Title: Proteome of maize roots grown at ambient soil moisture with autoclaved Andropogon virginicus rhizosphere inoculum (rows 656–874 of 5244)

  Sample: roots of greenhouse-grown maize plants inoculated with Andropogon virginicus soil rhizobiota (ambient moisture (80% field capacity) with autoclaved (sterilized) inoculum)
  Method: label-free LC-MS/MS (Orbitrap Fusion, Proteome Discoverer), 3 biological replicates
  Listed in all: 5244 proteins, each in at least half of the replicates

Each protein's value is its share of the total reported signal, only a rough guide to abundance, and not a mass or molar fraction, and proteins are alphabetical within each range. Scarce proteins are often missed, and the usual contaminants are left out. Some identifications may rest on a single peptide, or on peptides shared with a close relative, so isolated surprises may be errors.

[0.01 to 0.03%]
id	protein_name
A0A1D6NVF6	submitted name: Nucleosome assembly protein 1
A0A317Y6B7	submitted name: Protein TOC75, chloroplastic
A0A317YBV9	submitted name: Beta-glucosidase BoGH3B
A0A317YDS0	submitted name: NADH dehydrogenase [ubiquinone] iron-sulfur protein 8, mitochondrial
A0A3L6DSL9	submitted name: Abscisic stress-ripening protein 3
A0A3L6EIS6	submitted name: Uncharacterized protein
A0A3L6EK69	4-hydroxy-4-methyl-2-oxoglutarate aldolase
A0A3L6F3U0	60S ribosomal protein L6
A0A3L6FB38	V-type proton ATPase subunit
A0A3L6FB39	submitted name: Nuclear transport factor 2
A0A3L6FJB7	Germin-like protein
A0A3L6FQ85	AAI domain-containing protein
A0A3L6G596	submitted name: Aldehyde dehydrogenase family 7 member A1
A0A3L6GAD7	Prohibitin
ABCG16_2	submitted name: ABC transporter G family member 16
ADH2	submitted name: Alcohol dehydrogenase 2
ADK2_1	Adenosine kinase
At1g74260_1	Formylglycinamide ribonucleotide amidotransferase
B4FD30	Fumarylacetoacetase
B4FPM1	DJ-1/PfpI domain-containing protein
B4FRX8	L-ascorbate peroxidase
B6SI54	V-type proton ATPase subunit G
B6SKW0	Histone H4
B6SLF3	submitted name: Cytochrome P450 CYP98A29
B6SPK5	submitted name: 60S ribosomal protein L38
B6SYW0	40S ribosomal protein S26
B6T684	L-ascorbate peroxidase
B6T6B3	Eukaryotic translation initiation factor 3 subunit M
B6T9A1	submitted name: Co-chaperone protein SBA1
B6T9W1	submitted name: Wound/stress protein
B6TBX5	Dolichyl-diphosphooligosaccharide--protein glycosyltransferase 48 kDa subunit
B6TFD8	submitted name: Pantothenate kinase 4
B6TFF6	submitted name: Enoyl-[acyl-carrier-protein] reductase
B6TGM9	submitted name: Cysteine protease 1
B6TI68	submitted name: Nucleic acid binding protein
B6TIL6	submitted name: 3-ketoacyl-CoA thiolase 2, peroxisomal
B6TNY0	submitted name: Aquaporin TIP2.1
B6TPA7	submitted name: Dihydroflavonol-4-reductase
B6TQ65	Proteasome subunit beta
B6TX75	submitted name: Cysteine proteinase RD21a
B6U5F8	Uncharacterized protein
B6U990	submitted name: Ankyrin repeat domain-containing protein 2
B6UB43	submitted name: Acyl-CoA-binding protein
B6UB73	L-ascorbate peroxidase
B8A326	Plasma membrane ATPase
BGLU6_0	submitted name: Beta-glucosidase 6
C0HEP7	Aspartyl aminopeptidase
CALX_0	submitted name: Calnexin
CAR4	submitted name: Protein C2-DOMAIN ABA-RELATED 4
CGTb	Glycosyltransferase
CPN60II	Chaperonin CPN60-2, mitochondrial
CSY2	Citrate synthase
CYP74A1_0	submitted name: Allene oxide synthase 1, chloroplastic
dhar3	submitted name: Dehydroascorbate reductase like3
DIR19_1	Dirigent protein
EF1A_2	Elongation factor 1-alpha
fabZ_1	(3R)-hydroxymyristoyl-[acyl-carrier-protein] dehydratase
GDCSP	Glycine cleavage system P protein
GDPDL4_0	Glycerophosphodiester phosphodiesterase
GSTF10_1	Glutathione transferase
HrBP1	submitted name: Harpin binding protein 1
hsp18	submitted name: Small heat-shock protein
HSP90-2	submitted name: HSP protein
LOC100191334	Aspartate-semialdehyde dehydrogenase
LOC100191549	Glutamate decarboxylase
LOC100191877	N-acetyl-glutamate semialdehyde dehydrogenase
LOC100191942	Malic enzyme
LOC100191977	submitted name: Argininosuccinate lyase
LOC100192002	submitted name: Calcium pump2
LOC100192060	submitted name: Blue fluorescent1
LOC100192743	submitted name: 60S ribosomal protein L11-1
LOC100193140	Proteasome subunit alpha type
LOC100193549	submitted name: Ran-binding protein 1 homolog a
LOC100193617	submitted name: Importin beta-like SAD2
LOC100194327	Histone H2A
LOC100194360	S-adenosylmethionine synthase
LOC100196928	submitted name: Heat shock protein 90 kDa
LOC100216714	Endo-1,3(4)-beta-glucanase
LOC100272259	submitted name: Chaperonin CPN60-like 2 mitochondrial
LOC100272563	Methenyltetrahydrofolate cyclohydrolase
LOC100272649	Acid phosphatase
LOC100273202	Carboxypeptidase
LOC100273230	Dirigent protein
LOC100273263	PKS_ER domain-containing protein
LOC100274026	Iso_dh domain-containing protein
LOC100274307	submitted name: 4-coumarate--CoA ligase-like 5
LOC100274480	submitted name: Putative desiccation-related protein LEA14
LOC100274696	submitted name: Tetratricopeptide repeat (TPR)-containing protein
LOC100279194	Acetyl-coenzyme A synthetase
LOC100279549	UDP-glucose 6-dehydrogenase
LOC100279740	submitted name: Ubiquitin-conjugating enzyme E2 variant 1C
LOC100279815	Phospholipase D
LOC100279978	Carboxypeptidase
LOC100280242	Puromycin-sensitive aminopeptidase
LOC100280296	Glucose-6-phosphate 1-epimerase
LOC100280317	submitted name: Chaperone protein dnaJ 3
LOC100280481	Lactoylglutathione lyase
LOC100280499	2-isopropylmalate synthase
LOC100280644	submitted name: Ribose-phosphate pyrophosphokinase 4
LOC100280823	submitted name: Triose phosphate isomerase5
LOC100280981	submitted name: Pathogenesis-related protein 10
LOC100281192	Beta-hexosaminidase
LOC100282283	submitted name: Acetyl-CoA acetyltransferase, cytosolic 1
LOC100282385	Ubiquitin carboxyl-terminal hydrolase
LOC100282529	Dirigent protein
LOC100283424	submitted name: Putative carboxylesterase 2
LOC100284027	submitted name: Carnitine racemase/ catalytic
LOC100284257	submitted name: Retrovirus-related Pol polyprotein LINE-1
LOC100284266	submitted name: ARM repeat superfamily protein
LOC100284697	submitted name: Eukaryotic initiation factor 4A
LOC100284772	submitted name: 22.0 kDa heat shock protein
LOC100285153	submitted name: Dynamin-related protein 1C
LOC100285174	submitted name: Hydrogen-transporting ATP synthase, rotational mechanism
LOC100285177	submitted name: Calcium ion binding protein
LOC100285339	submitted name: Remorin
LOC100285661	Acyl-coenzyme A oxidase
LOC100285670	submitted name: Activator of 90 kDa heat shock protein ATPase
LOC100285944	Glutaminyl-tRNA synthetase
LOC100303864	submitted name: Grx_C2.1-glutaredoxin subgroup I
LOC100304277	Aconitate hydratase
LOC100381466	submitted name: Putative elongation factor 1-gamma 2
LOC100381785	submitted name: Putative DEAD-box ATP-dependent RNA helicase family protein
LOC100382844	submitted name: Gamma carbonic anhydrase 2 mitochondrial
LOC100383162	submitted name: RNA binding
LOC100501384	submitted name: MA3 domain-containing protein
LOC100502295	AIR synthase
LOC101027156	submitted name: 40S ribosomal protein S23
LOC103625996	submitted name: Glycosyl hydrolase family 10 protein / carbohydrate-binding domain-containing protein
LOC103627875	submitted name: UDP-glucose:glycoprotein glucosyltransferase
LOC103627913	submitted name: DEAD-box ATP-dependent RNA helicase 34
LOC103643069	submitted name: Fasciclin-like arabinogalactan protein 11
LOC103643902	submitted name: Exportin-2
LOC103646262	submitted name: Eukaryotic translation initiation factor isoform 4G-2
LOC103649546	Eukaryotic translation initiation factor 3 subunit L
LOC103651028	submitted name: Putative mediator of RNA polymerase II transcription subunit 37c
LOC103651370	submitted name: Ubiquitin-conjugating enzyme E2 36
LOC542252	Malate synthase
LOC542334	Adenylosuccinate synthetase, chloroplastic
LOC542525	submitted name: Chitinase chem5
LOC542526	submitted name: Calcium dependent protein kinase8
LOC606722	Anthranilate synthase
LOS1_3	submitted name: Elongation factor 2
MCAT	[Acyl-carrier-protein] S-malonyltransferase
nad7	NAD(P)H dehydrogenase subunit H
nfc102	submitted name: Nucleosome/chromatin assembly factor C
NUP93A	submitted name: Nuclear pore complex protein NUP93A
OEP24_0	submitted name: Outer envelope pore protein 24, chloroplastic
OPR4	submitted name: 12-oxo-phytodienoic acid reductase
Os01g0953600_0	NAD(P)H dehydrogenase (quinone)
Os03g0158200	submitted name: DEAD-box ATP-dependent RNA helicase 38
Os03g0743400_4	Histone H2A
Os05g0108800_2	submitted name: Cytochrome b5
Os09g0127800_1	Coatomer subunit alpha
Os11g0148500_0	Pyruvate kinase
Os12g0632700	Malate dehydrogenase
OST1A_1	Dolichyl-diphosphooligosaccharide--protein glycosyltransferase subunit 1
PBB1	Proteasome subunit beta
PCKA_1	Phosphoenolpyruvate carboxykinase (ATP)
PDIL2-3	Protein disulfide-isomerase
PED1_1	submitted name: 3-ketoacyl-CoA thiolase 2, peroxisomal
PER17_1	Peroxidase
PGKH_0	Phosphoglycerate kinase
phyA1	Phytochrome
PMA1_0	Plasma membrane ATPase
pox3	Peroxidase
purH_1	AICAR transformylase
RAD23_2	Ubiquitin receptor RAD23
RIDA_0	submitted name: Reactive Intermediate Deaminase A, chloroplastic
RP-P0	Large ribosomal subunit protein uL10
RPS12_1	40S ribosomal protein S12
RPS13	Small ribosomal subunit protein uS15
RPS4	Small ribosomal subunit protein eS4
SBT1.7_4	submitted name: Subtilisin-like protease SBT1.7
SODA.4	Superoxide dismutase
STR1_0	Sulfurtransferase
TIC110_0	submitted name: Protein TIC110, chloroplastic
TIF3I1_0	Eukaryotic translation initiation factor 3 subunit I
TIP2-1	submitted name: Aquaporin TIP2-1
TUBB5	Tubulin beta-5 chain
XIPI	submitted name: Xylanase inhibitor protein 1
ZEAMMB73_Zm00001d004667	submitted name: Protein transport protein Sec24-like CEF
ZEAMMB73_Zm00001d005713	Annexin
ZEAMMB73_Zm00001d006725	submitted name: Eukaryotic peptide chain release factor subunit 1-1
ZEAMMB73_Zm00001d006836	submitted name: Alpha/beta-Hydrolases superfamily protein
ZEAMMB73_Zm00001d007422	submitted name: Aminopeptidase P1
ZEAMMB73_Zm00001d009950	submitted name: Heat shock 70 kDa protein 14
ZEAMMB73_Zm00001d012161	submitted name: 60S ribosomal protein L5-1 homolog b
ZEAMMB73_Zm00001d013389	Adenylyl cyclase-associated protein
ZEAMMB73_Zm00001d013911	Malic enzyme
ZEAMMB73_Zm00001d019287	submitted name: Protein transport protein SEC13 homolog B
ZEAMMB73_Zm00001d021741	submitted name: Eukaryotic translation initiation factor 4G
ZEAMMB73_Zm00001d022341	NADH dehydrogenase [ubiquinone] flavoprotein 1, mitochondrial
ZEAMMB73_Zm00001d022506	submitted name: NAD(P)-binding Rossmann-fold superfamily protein
ZEAMMB73_Zm00001d023376	submitted name: Aluminum-induced protein homolog1
ZEAMMB73_Zm00001d023892	Shikimate dehydrogenase
ZEAMMB73_Zm00001d028218	Methionyl-tRNA synthetase
ZEAMMB73_Zm00001d029044	submitted name: ABC transporter E family member 2
ZEAMMB73_Zm00001d031132	submitted name: Copper transport protein ATX1
ZEAMMB73_Zm00001d032531	submitted name: Membrane steroid-binding protein 1
ZEAMMB73_Zm00001d032956	submitted name: Acylamino-acid-releasing enzyme
ZEAMMB73_Zm00001d034531	Dihydrolipoamide acetyltransferase component of pyruvate dehydrogenase complex
ZEAMMB73_Zm00001d035812	submitted name: Translocase of chloroplast 159 chloroplastic
ZEAMMB73_Zm00001d036255	Uncharacterized protein
ZEAMMB73_Zm00001d038652	submitted name: Thioredoxin H-type
ZEAMMB73_Zm00001d038658	submitted name: NADH dehydrogenase [ubiquinone] flavoprotein 2 mitochondrial
ZEAMMB73_Zm00001d044683	Chalcone-flavonone isomerase family protein
ZEAMMB73_Zm00001d046915	submitted name: Putative AMP-dependent synthetase and ligase superfamily protein
ZEAMMB73_Zm00001d047897	submitted name: Protein TOPLESS
ZEAMMB73_Zm00001d048020	submitted name: Hemoglobin1
ZEAMMB73_Zm00001d048857	submitted name: SEC12-like protein 2
ZEAMMB73_Zm00001d049649	Iron-sulfur subunit of complex II
ZEAMMB73_Zm00001d052336	Peroxidase
ZEAMMB73_Zm00001d053576	submitted name: Putative elongation factor 1-gamma 2
ZEAMMB73_Zm00001d053891	submitted name: ILITYHIA
Zm00014a_008085	submitted name: DEAD-box ATP-dependent RNA helicase 52B
Zm00014a_015623	DLH domain-containing protein
Zm00014a_022442	submitted name: Stem-specific protein TSJT1
Zm00014a_029196	H(+)-exporting diphosphatase
Zm00014a_032216	Uncharacterized protein